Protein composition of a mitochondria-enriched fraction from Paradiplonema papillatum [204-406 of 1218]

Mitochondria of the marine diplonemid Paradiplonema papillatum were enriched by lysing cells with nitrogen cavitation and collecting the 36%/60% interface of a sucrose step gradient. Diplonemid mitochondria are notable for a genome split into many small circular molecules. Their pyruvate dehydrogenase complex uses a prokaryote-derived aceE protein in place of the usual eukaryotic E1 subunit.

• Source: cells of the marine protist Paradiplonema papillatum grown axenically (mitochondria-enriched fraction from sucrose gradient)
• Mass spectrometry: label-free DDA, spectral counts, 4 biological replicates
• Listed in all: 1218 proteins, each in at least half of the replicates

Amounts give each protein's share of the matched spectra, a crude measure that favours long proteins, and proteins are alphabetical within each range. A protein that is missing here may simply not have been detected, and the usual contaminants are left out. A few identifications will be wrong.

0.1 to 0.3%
DIPPA_00057.mRNA.1 (Kinesin-like protein unc-104); DIPPA_00675.mRNA.1 (hypothetical protein); DIPPA_00903.mRNA.1 (Cruzipain); DIPPA_00924.mRNA.1; DIPPA_00960.mRNA.1 (conserved hypothetical protein); DIPPA_01283.mRNA.1; DIPPA_01401.mRNA.1 (2-aminomuconic 6-semialdehyde dehydrogenase); DIPPA_02091.mRNA.1 (Peptidyl-prolyl cis-trans isomerase C); DIPPA_02413.mRNA.1; DIPPA_02880.mRNA.1; DIPPA_03039.mRNA.1 (hypothetical protein); DIPPA_03410.mRNA.1 (hypothetical protein); DIPPA_03634.mRNA.1 (cytochrome C oxidase subunit VI); DIPPA_04410.mRNA.1 (Isocitrate dehydrogenase); DIPPA_04466.mRNA.1 (hypothetical protein).
DIPPA_05857.mRNA.1 (hypothetical protein); DIPPA_05902.mRNA.1 (Phosphoserine aminotransferase); DIPPA_06444.mRNA.1 (cytochrome c oxidase subunit V); DIPPA_07694.mRNA.1 (Cold shock domain-containing protein 4); DIPPA_07822.mRNA.1; DIPPA_08450.mRNA.1 (hypothetical protein TM35_000312300); DIPPA_09060.mRNA.1 (Probable exo-1 4-beta-xylosidase bxlB); DIPPA_09473.mRNA.1 (hypothetical protein); DIPPA_09479.mRNA.1 (3-ketoacyl-CoA thiolase 1 peroxisomal); DIPPA_10890.mRNA.1 (Hydroxylamine reductase); DIPPA_11049.mRNA.1; DIPPA_11063.mRNA.1; DIPPA_11165.mRNA.1 (Protein disulfide-isomerase-like protein EhSep2); DIPPA_12645.mRNA.1 (flagellar protein essential for flagellar pocket biogenesis); DIPPA_14459.mRNA.1.
DIPPA_14626.mRNA.1 (Cyclohexane-1-carbonyl-CoA dehydrogenase); DIPPA_14838.mRNA.1 (hypothetical protein); DIPPA_15225.mRNA.1 (Elongation factor G mitochondrial); DIPPA_15366.mRNA.1 (hypothetical protein); DIPPA_15568.mRNA.1; DIPPA_15698.mRNA.1 (Protein transport protein Sec61 subunit alpha); DIPPA_15806.mRNA.1 (Heparanase-like protein 1); DIPPA_16184.mRNA.1 (hypothetical protein); DIPPA_16539.mRNA.1; DIPPA_16565.mRNA.1; DIPPA_16978.mRNA.1 (hypothetical protein DQ04_01741090); DIPPA_17900.mRNA.1 (Cytochrome c peroxidase mitochondrial); DIPPA_18207.mRNA.1 (Branched-chain-amino-acid aminotransferase); DIPPA_18552.mRNA.1 (hypothetical protein); DIPPA_18644.mRNA.1 (Probable 3-hydroxybutyryl-CoA dehydrogenase).
DIPPA_19186.mRNA.1; DIPPA_19232.mRNA.1 (hypothetical protein DQ04_00191280); DIPPA_19686.mRNA.1 (hypothetical protein); DIPPA_20154.mRNA.1 (hypothetical protein); DIPPA_20646.mRNA.1 (hypothetical protein); DIPPA_20659.mRNA.1 (Multidrug resistance protein 1); DIPPA_21020.mRNA.1 (Succinate dehydrogenase iron-sulfur subunit mitochondrial); DIPPA_21285.mRNA.1 (Prohibitin-4 mitochondrial); DIPPA_21388.mRNA.1 (NAD-dependent malic enzyme); DIPPA_21495.mRNA.1 (GrpE protein homolog mitochondrial); DIPPA_23281.mRNA.1 (Cold shock domain-containing protein 4); DIPPA_24346.mRNA.1 (Long-chain-fatty-acid--CoA ligase 2); DIPPA_24866.mRNA.1 (Myosin-11); DIPPA_25108.mRNA.1 (Probable NADH dehydrogenase); DIPPA_25191.mRNA.1 (2-oxoglutarate dehydrogenase mitochondrial).
DIPPA_26090.mRNA.1; DIPPA_26209.mRNA.1 (Caltractin); DIPPA_26538.mRNA.1 (hypothetical protein); DIPPA_28059.mRNA.1 (V-type proton ATPase subunit a2); DIPPA_28784.mRNA.1 (hypothetical protein); DIPPA_29640.mRNA.1; DIPPA_30605.mRNA.1 (Alpha-xylosidase); DIPPA_31721.mRNA.1 (Translocon-associated protein subunit beta); DIPPA_31986.mRNA.1 (NAD(P) transhydrogenase subunit alpha); DIPPA_32711.mRNA.1 (3-methylmercaptopropionyl-CoA dehydrogenase); DIPPA_32725.mRNA.1 (succinate dehydrogenase subunit); DIPPA_32749.mRNA.1 (GTP-binding protein TypA/BipA homolog); DIPPA_33088.mRNA.1 (Succinate dehydrogenase iron-sulfur subunit 2 mitochondrial); DIPPA_33179.mRNA.1 (hypothetical protein); DIPPA_33307.mRNA.1 (hypothetical protein).
DIPPA_33407.mRNA.1 (Calmodulin); DIPPA_34172.mRNA.1 (Thiamine thiazole synthase 2); DIPPA_34768.mRNA.1 (hypothetical protein); DIPPA_62031.mRNA.1 (Alcohol dehydrogenase (NADP+)-like protein); DIPPA_70045.mRNA.1 (delta 1-pyrroline-5-carboxylate synthase); DIPPA_70102.mRNA.1 (hypothetical protein); TR35232__c0_g1_i1__m.4307; TR45234__c0_g1_i1__m.5618 (#MITO 4 Cello,Predotar,TargetP,Mitoprot #PFAM - #BLASTP_UNIREF90 -); TR68999__c2_g3_i3__m.12033 (#MITO 4 Predotar,TargetP,Mitoprot,HMMTOP #PFAM PF00012.15 HSP70 Hsp70 protein).

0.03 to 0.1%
DIPPA_00062.mRNA.1 (Citrate/oxoglutarate carrier protein); DIPPA_00520.mRNA.1 (ATP-dependent protease ATPase subunit HslU1); DIPPA_00681.mRNA.1 (hypothetical protein); DIPPA_00848.mRNA.1 (V-type proton ATPase subunit C); DIPPA_00944.mRNA.1; DIPPA_01189.mRNA.1 (Arginine deiminase); DIPPA_01831.mRNA.1 (Enolase); DIPPA_01872.mRNA.1 (Macrophage infectivity potentiator); DIPPA_02050.mRNA.1 (calmodulin-like protein containing EF hand domain); DIPPA_02144.mRNA.1 (Protein disulfide-isomerase); DIPPA_02302.mRNA.1.
DIPPA_02316.mRNA.1 (conserved hypothetical protein); DIPPA_02588.mRNA.1 (Inorganic pyrophosphatase); DIPPA_02999.mRNA.1 (Caltractin); DIPPA_03518.mRNA.1; DIPPA_03621.mRNA.1 (Probable 3-hydroxyisobutyrate dehydrogenase mitochondrial); DIPPA_03651.mRNA.1 (hypothetical protein); DIPPA_03734.mRNA.1 (calmodulin-like protein containing EF hand domain); DIPPA_04963.mRNA.1 (hypothetical protein); DIPPA_05103.mRNA.1; DIPPA_05161.mRNA.1; DIPPA_05202.mRNA.1 (Probable 3-hydroxyacyl-CoA dehydrogenase B0272.3).
DIPPA_05427.mRNA.1; DIPPA_05483.mRNA.1 (Imidazolonepropionase); DIPPA_05541.mRNA.1 (Peroxiredoxin 1); DIPPA_06112.mRNA.1 (NADH-cytochrome b5 reductase 2); DIPPA_06136.mRNA.1 (hypothetical protein DQ04_07291000); DIPPA_06187.mRNA.1 (Oxygen-dependent coproporphyrinogen-III oxidase); DIPPA_06385.mRNA.1 (Protein disulfide-isomerase 2-3); DIPPA_07085.mRNA.1 (hypothetical protein); DIPPA_07178.mRNA.1; DIPPA_08774.mRNA.1 (Kynurenine 3-monooxygenase); DIPPA_09075.mRNA.1 (Very-long-chain 3-oxoacyl-CoA reductase 1).
DIPPA_09334.mRNA.1 (60S ribosomal protein L14-A); DIPPA_09480.mRNA.1 (Probable protein disulfide-isomerase A6); DIPPA_09554.mRNA.1 (Hydroxymethylglutaryl-CoA lyase YngG); DIPPA_10281.mRNA.1 (Triosephosphate isomerase); DIPPA_10570.mRNA.1 (NADH-cytochrome b5 reductase-like protein); DIPPA_11076.mRNA.1 (Peptidyl-prolyl cis-trans isomerase B1); DIPPA_11668.mRNA.1 (hypothetical protein); DIPPA_11702.mRNA.1; DIPPA_11802.mRNA.1; DIPPA_11886.mRNA.1 (Neutral alpha-glucosidase AB); DIPPA_12000.mRNA.1 (hypothetical protein).
DIPPA_12072.mRNA.1 (hypothetical protein); DIPPA_12097.mRNA.1; DIPPA_13281.mRNA.1 (Dolichyl-diphosphooligosaccharide--protein glycosyltransferase subunit 2); DIPPA_13773.mRNA.1 (10 kDa chaperonin); DIPPA_14108.mRNA.1 (Putative protein disulfide-isomerase DDB_G0275025); DIPPA_14616.mRNA.1; DIPPA_14619.mRNA.1 (hypothetical protein); DIPPA_14774.mRNA.1; DIPPA_14817.mRNA.1 (S-methyl-5'-thioadenosine phosphorylase); DIPPA_15533.mRNA.1 (Congested-like trachea protein); DIPPA_15671.mRNA.1 (Probable leucine aminopeptidase 1).
DIPPA_15678.mRNA.1 (Caltractin); DIPPA_16075.mRNA.1 (Caltractin); DIPPA_16342.mRNA.1; DIPPA_16624.mRNA.1; DIPPA_16944.mRNA.1; DIPPA_17612.mRNA.1 (Adenylate kinase 1 chloroplastic); DIPPA_17675.mRNA.1 (hypothetical protein TM35_000312300); DIPPA_18021.mRNA.1 (Mitochondrial GTP/GDP carrier protein 1); DIPPA_18049.mRNA.1 (Alanine aminotransferase 2); DIPPA_18156.mRNA.1 (hypothetical protein); DIPPA_18782.mRNA.1 (hypothetical protein).
DIPPA_18946.mRNA.1 (hypothetical protein); DIPPA_19335.mRNA.1 (hypothetical protein); DIPPA_20250.mRNA.1 (hypothetical protein); DIPPA_20258.mRNA.1 (hypothetical protein); DIPPA_20267.mRNA.1 (Riboflavin biosynthesis protein RibBA); DIPPA_20793.mRNA.1 (hypothetical protein); DIPPA_21415.mRNA.1 (Homoaconitase mitochondrial); DIPPA_21573.mRNA.1 (Glutathione S-transferase P); DIPPA_21605.mRNA.1 (Glutathione S-transferase); DIPPA_21643.mRNA.1 (hypothetical protein DQ04_00571070); DIPPA_21763.mRNA.1 (Histone H2A-IV).
DIPPA_21985.mRNA.1 (hypothetical protein); DIPPA_21987.mRNA.1 (Pyrophosphate-fructose 6-phosphate 1-phosphotransferase (Ppi-dependent phosphofructokinase)); DIPPA_22077.mRNA.1 (hypothetical protein); DIPPA_22217.mRNA.1 (Probable polygalacturonase); DIPPA_22523.mRNA.1 (Protein P18 mitochondrial); DIPPA_22570.mRNA.1 (hypothetical protein conserved); DIPPA_22929.mRNA.1 (Branched-chain-amino-acid aminotransferase); DIPPA_23120.mRNA.1 (Purine nucleoside phosphorylase); DIPPA_23163.mRNA.1; DIPPA_23443.mRNA.1 (hypothetical protein); DIPPA_23482.mRNA.1.
DIPPA_23975.mRNA.1 (Protein disulfide-isomerase like 2-1); DIPPA_24131.mRNA.1 (Inactive glutathione S-transferase D3); DIPPA_24150.mRNA.1 (hypothetical protein); DIPPA_24210.mRNA.1 (Homogentisate 1 2-dioxygenase); DIPPA_25172.mRNA.1; DIPPA_25253.mRNA.1 (Putative serine protease F56F10.1); DIPPA_25589.mRNA.1 (Calcium-transporting ATPase sarcoplasmic/endoplasmic reticulum type); DIPPA_25924.mRNA.1 (Uncharacterized serine carboxypeptidase F13S12.6); DIPPA_25972.mRNA.1 (hypothetical protein); DIPPA_26183.mRNA.1; DIPPA_26258.mRNA.1 (Flagellar attachment zone protein 1).
DIPPA_26908.mRNA.1 (hypothetical protein); DIPPA_27690.mRNA.1 (Serine carboxypeptidase-like 21); DIPPA_29006.mRNA.1 (hypothetical protein PTSG_04950); DIPPA_29209.mRNA.1 (Electron transfer flavoprotein subunit beta); DIPPA_29954.mRNA.1 (hypothetical protein); DIPPA_30477.mRNA.1 (hypothetical protein TM35_000152700); DIPPA_30504.mRNA.1 (hypothetical protein); DIPPA_31400.mRNA.1 (Chaperonin HSP60 mitochondrial); DIPPA_31508.mRNA.1 (hypothetical protein); DIPPA_31523.mRNA.1 (V-type proton ATPase subunit E); DIPPA_33220.mRNA.1 (hypothetical protein).
DIPPA_33226.mRNA.1 (3-isopropylmalate dehydrogenase); DIPPA_34167.mRNA.1 (calmodulin-like protein containing EF hand domain); DIPPA_34270.mRNA.1 (hypothetical protein); DIPPA_34378.mRNA.1 (Protein patched homolog 3); DIPPA_55116.mRNA.1 (Acyl-CoA dehydrogenase family member 9, mitochondrial-like); DIPPA_58023.mRNA.1 (Kinesin-like protein); TR108626__c4_g1_i1__m.24593 (#MITO 1 Predotar #PFAM PF00933.16 Glyco_hydro_3 Glycosyl hydrolase family 3 N terminal domain); TR63214__c2_g1_i1__m.10097 (#MITO 1 HMMTOP #PFAM 6 x PF00400.27 WD40 WD domain, G-beta repeat); TR64130__c0_g1_i1__m.10554 (#MITO 2 Cello,HMMTOP #PFAM 3 x PF00153.22 Mito_carr Mitochondrial carrier protein #BLASTP_UNIREF90 2e-158 Uncharacterized protein).